# PE P-20:1_22:5

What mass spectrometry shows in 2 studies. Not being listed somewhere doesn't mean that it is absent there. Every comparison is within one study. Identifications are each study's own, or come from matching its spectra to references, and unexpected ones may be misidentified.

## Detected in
1771 cells (Canis lupus familiaris) [1 study]
17CM98 cells (Canis lupus familiaris) [1 study]
Abram cells (Canis lupus familiaris) [1 study]
Bliley cells (Canis lupus familiaris) [1 study]
CML10C2 cells (Canis lupus familiaris) [1 study]
CML6M cells (Canis lupus familiaris) [1 study]
CMT12 cells (Canis lupus familiaris) [1 study]
CMT27 cells (Canis lupus familiaris) [1 study]
CTAC cells (Canis lupus familiaris) [1 study]
Cindy-HSA cells (Canis lupus familiaris) [1 study]
D17 cells (Canis lupus familiaris) [1 study]
DH82 cells (Canis lupus familiaris) [1 study]
Den-HSA cells (Canis lupus familiaris) [1 study]
Gracie cells (Canis lupus familiaris) [1 study]
HMPOS cells (Canis lupus familiaris) [1 study]
Nike cells (Canis lupus familiaris) [1 study]
OS24 cells (Canis lupus familiaris) [1 study]
OSA8 cells (Canis lupus familiaris) [1 study]
PARKS cells (Canis lupus familiaris) [1 study]
SB cells (Canis lupus familiaris) [1 study]
STSA-1 cells (Canis lupus familiaris) [1 study]
Tyler1 cells (Canis lupus familiaris) [1 study]
Tyler2 cells (Canis lupus familiaris) [1 study]
Yamane cells (Canis lupus familiaris) [1 study]
mPDAC1 cells (Mus musculus) [1 study]
pancreatic cancer cells (Mus musculus) [1 study]

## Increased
arginine supplementation (1.149 mM) vs none, in TIFM with lipid-replete serum — KrasG12D; Trp53-null mouse pancreatic ductal adenocarcinoma cells (mPDAC1) cultured in TIFM supplemented with 1.149 mM arginine vs KrasG12D; Trp53-null mouse pancreatic ductal adenocarcinoma cells (mPDAC1) cultured in TIFM — 1.7× (n=3)

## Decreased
alpha-eleostearic acid (50 uM, 24 h) vs vehicle, in RPMI — mouse pancreatic ductal adenocarcinoma mPDAC1 cells cultured in RPMI — 2.4× (n=3)
alpha-eleostearic acid (50 uM, 24 h) vs vehicle, in TIFM — mouse pancreatic ductal adenocarcinoma mPDAC1 cells cultured in tumor interstitial fluid medium (TIFM) — 1.8× (n=3)